**Calf articular cartilage explant secretome: TNFα/IL-6/sIL-6R versus untreated [1-116 of 233]**

Calf knee cartilage explants were cultured in serum-free medium with or without recombinant TNFα, IL-6 and soluble IL-6 receptor, a cocktail that models inflammatory, post-traumatic cartilage breakdown. TNFα and IL-6 signalling drive chondrocytes to produce proteases and acute-phase proteins. Medium collected between days 4 and 20 was analysed for released proteins.

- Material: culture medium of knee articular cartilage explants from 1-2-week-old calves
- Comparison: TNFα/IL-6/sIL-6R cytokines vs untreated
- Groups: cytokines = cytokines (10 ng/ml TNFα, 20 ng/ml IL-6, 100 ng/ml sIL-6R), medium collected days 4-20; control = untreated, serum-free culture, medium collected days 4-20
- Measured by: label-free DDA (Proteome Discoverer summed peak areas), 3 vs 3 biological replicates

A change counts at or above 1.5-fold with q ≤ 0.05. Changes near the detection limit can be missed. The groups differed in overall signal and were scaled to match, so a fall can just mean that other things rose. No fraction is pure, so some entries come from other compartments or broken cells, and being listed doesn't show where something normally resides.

Of 472 proteins tested, 100 were higher and 133 lower in “cytokines” than in “control”.

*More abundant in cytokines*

| gene | protein name | fold | same direction in |
| --- | --- | --- | --- |
| M-SAA3.2 | Serum amyloid A protein | 1300× | 2/2 |
| ECM1 | ECM1 protein | 150× | 3/3 |
| ORM1 | Alpha-1-acid glycoprotein | 110× | 3/3 |
| LOC100848085 | Matrix metalloproteinase | 110× | 3/3 |
| SAA3 | Serum amyloid A-3 protein | 100× | 3/3 |
| C1R | Complement component 1, r subcomponent | 73× | 2/2 |
| CD14 | Monocyte differentiation antigen CD14 | 40× | 2/2 |
| CHI3L1 | Chitinase-3-like protein 1 | 32× | 3/3 |
| CDA | Cytidine deaminase | 31× | 2/2 |
| CCL5 | C-C motif chemokine 5 | 31× | 3/3 |
| MMP9 | Matrix metalloproteinase | 30× | 2/2 |
| ALDH2 | Aldehyde dehydrogenase, mitochondrial | 26× | 3/3 |
| SDC4 | Syndecan | 26× | 2/2 |
| VCAM1 | Vascular cell adhesion molecule-1 7D variant | 26× | 3/3 |
| CFB | Complement factor B | 26× | 3/3 |
| GDF6 | Growth/differentiation factor 6 | 21× | 3/3 |
| LTBP1 | Uncharacterized protein | 21× | 3/3 |
| MMP13 | Matrix metalloproteinase | 20× | 2/2 |
| SOD2 | Superoxide dismutase [Mn], mitochondrial | 17× | 3/3 |
| INHBA | Inhibin beta A chain | 17× | 3/3 |
| MMP3 | Matrix metalloproteinase | 16× | 3/3 |
| MARCKS | Myristoylated alanine-rich C-kinase substrate | 12× | 2/2 |
| NUMA1 | Uncharacterized protein | 11× | 2/2 |
| C1S | Complement C1s subcomponent | 10× | 3/3 |
| STIP1 | Stress-induced-phosphoprotein 1 | 9.9× | 2/2 |
| TUBB4B | Tubulin beta-4B chain | 9.9× | 3/3 |
| CD44 | CD44 antigen | 7.5× | 3/3 |
| APOD | Apolipoprotein D | 7.4× | 3/3 |
| ACAT2 | Acetyl-CoA acetyltransferase 2 | 6.6× | 3/3 |
| FBN2 | Fibrillin 2 | 6.5× | 3/3 |
| PGM2 | PGM2 protein | 6.4× | 3/3 |
| AHCY | Adenosylhomocysteinase | 6.3× | 3/3 |
| LTBP2 | Latent-transforming growth factor beta-binding protein 2 | 6.2× | 3/3 |
| SERPING1 | Uncharacterized protein | 6.2× | 3/3 |
| OAT | Ornithine aminotransferase, mitochondrial | 6× | 3/3 |
| HIST2H2AB | Histone H2A | 5.9× | 3/3 |
| ATP5A1 | ATP synthase subunit alpha | 5.1× | 3/3 |
| COPB2 | Coatomer subunit beta' | 5× | 3/3 |
| FHL1 | Four and a half LIM domains 1 | 4.5× | 3/3 |
| HMGCS1 | 3-hydroxy-3-methylglutaryl coenzyme A synthase | 4.5× | 3/3 |
| S100A2 | Protein S100-A2 | 4.4× | 3/3 |
| PSMB6 | Proteasome subunit beta type-6 | 4.1× | 3/3 |
| SERPINE1 | Plasminogen activator inhibitor 1 | 4.1× | 3/3 |
| OLFML3 | Olfactomedin-like protein 3 | 4.1× | 3/3 |
| CAPG | Macrophage-capping protein | 3.7× | 3/3 |
| EEF1G | Elongation factor 1-gamma | 3.6× | 3/3 |
| PENK | Proenkephalin-A | 3.6× | 3/3 |
| H1-3 | Histone H1.3 | 3.5× | 3/3 |
| BMP1 | Metalloendopeptidase | 3.2× | 3/3 |
| TARS1 | Threonine--tRNA ligase 1, cytoplasmic | 3.2× | 3/3 |
| YWHAH | 14-3-3 protein eta | 3.2× | 3/3 |
| ADH5 | Alcohol dehydrogenase class-3 | 3× | 3/3 |
| RAN | GTP-binding nuclear protein Ran | 3× | 3/3 |
| LMNB2 | Uncharacterized protein | 3× | 3/3 |

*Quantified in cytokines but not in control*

| gene name | protein name | replicates detected |
| --- | --- | --- |
| SAA1 | Serum amyloid A protein | 3/3 |
| HSPD1 | 60 kDa heat shock protein, mitochondrial | 3/3 |
| DKK3 | DKK3 protein | 3/3 |
| MT1A | Metallothionein-1A | 3/3 |
| MYH9 | Uncharacterized protein | 3/3 |
| CTSH | Pro-cathepsin H | 3/3 |
| LMCD1 | LIM and cysteine-rich domains protein 1 | 3/3 |
| CP | Uncharacterized protein | 3/3 |

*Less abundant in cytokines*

| symbol | protein name | fold | same direction in |
| --- | --- | --- | --- |
| CHRDL2 | Chordin-like 2 | 190× | 3/3 |
| F6QEL0 | Cystatin | 42× | 3/3 |
| EDIL3 | EGF like repeats and discoidin domains 3 | 17× | 3/3 |
| CNMD | Leukocyte cell-derived chemotaxin 1 | 16× | 3/3 |
| CRISPLD1 | CRISPLD1 protein | 16× | 3/3 |
| SCG5 | Secretogranin V | 15× | 3/3 |
| LTBP3 | Latent transforming growth factor beta binding protein 3 | 14× | 3/3 |
| SULF2 | Sulfatase 2 | 13× | 3/3 |
| ELN | Elastin | 12× | 3/3 |
| CDON | Cell adhesion associated, oncogene regulated | 12× | 3/3 |
| IGFBP4 | Insulin-like growth factor-binding protein 4 | 11× | 3/3 |
| SPON1 | Spondin-1 | 8.7× | 3/3 |
| EGFR | Receptor protein-tyrosine kinase | 8.3× | 3/3 |
| COL9A3 | Collagen type IX alpha 3 chain | 8.2× | 3/3 |
| CGREF1 | Cell growth regulator with EF-hand domain 1 | 8× | 3/3 |
| SUSD5 | Sushi domain containing 5 | 7.7× | 3/3 |
| CLSTN1 | Calsyntenin 1 | 7.5× | 3/3 |
| AEBP1 | AE binding protein 1 | 7× | 3/3 |
| COL9A1 | Collagen type IX alpha 1 chain | 7× | 3/3 |
| COL2A1 | Collagen alpha-1(II) chain | 7× | 3/3 |
| SRPX2 | Sushi repeat-containing protein SRPX2 | 6.9× | 3/3 |
| C1QTNF3 | C1QTNF3 protein | 6.2× | 3/3 |
| GPC1 | Glypican-1 | 6.1× | 3/3 |
| MIA | Melanoma-derived growth regulatory protein | 5.8× | 3/3 |
| PROS1 | Vitamin K-dependent protein S | 5.8× | 3/3 |
| GREM1 | Gremlin | 5.7× | 3/3 |
| CTHRC1 | Collagen triple helix repeat containing 1 | 5.6× | 3/3 |
| LOX | LOX protein | 5.5× | 3/3 |
| CLEC11A | C-type lectin domain containing 11A | 5.5× | 3/3 |
| SMOC1 | SPARC related modular calcium binding 1 | 5.5× | 3/3 |
| COL9A2 | Collagen type IX alpha 2 chain | 5.3× | 3/3 |
| XYLT1 | Xylosyltransferase 1 | 5.2× | 3/3 |
| MFGE8 | Lactadherin | 5.1× | 3/3 |
| SPARC | SPARC | 5× | 3/3 |
| MGP | Matrix Gla protein | 4.9× | 3/3 |
| MFAP2 | Microfibrillar-associated protein 2 | 4.7× | 3/3 |
| SCRG1 | SCRG1 protein | 4.6× | 3/3 |
| VEGFA | Vascular endothelial growth factor A | 4.5× | 3/3 |
| GALNT2 | Polypeptide N-acetylgalactosaminyltransferase | 4.5× | 3/3 |
| COL16A1 | Collagen type XVI alpha 1 chain | 4.5× | 3/3 |
| THBS3 | Thrombospondin 3 | 4.2× | 3/3 |
| IGF2 | Insulin-like growth factor 2 | 4.1× | 3/3 |
| COL11A1 | Collagen alpha-1(XI) chain | 4× | 3/3 |
| IGFBP7 | Insulin like growth factor binding protein 7 | 4× | 3/3 |
| HTRA1 | Serine protease HTRA1 | 3.9× | 3/3 |
| LOC504773 | Regakine-1 | 3.8× | 3/3 |
| PCOLCE2 | Procollagen C-endopeptidase enhancer 2 | 3.7× | 3/3 |
| CYTL1 | Cytokine like 1 | 3.6× | 3/3 |
| COL5A1 | Collagen type V alpha 1 chain | 3.6× | 3/3 |
| ADM | Pro-adrenomedullin | 3.5× | 3/3 |
| DPYSL2 | Dihydropyrimidinase-related protein 2 | 3.5× | 3/3 |
| APOE | Apolipoprotein E | 3.5× | 3/3 |
| CD109 | CD109 molecule | 3.4× | 3/3 |
| F1N3L5 | Uncharacterized protein | 3.4× | 3/3 |

Acute-phase and innate immune proteins rise strongly: serum amyloid A, alpha-1-acid glycoprotein, complement C1r and factor B, CD14 and CCL5. Matrix metalloproteinases (MMP1, MMP3, MMP9, MMP13) rise with them. Release of type II and IX collagens, chondromodulin (CNMD) and several growth-factor regulators such as IGFBP4 and gremlin falls, consistent with suppressed matrix synthesis.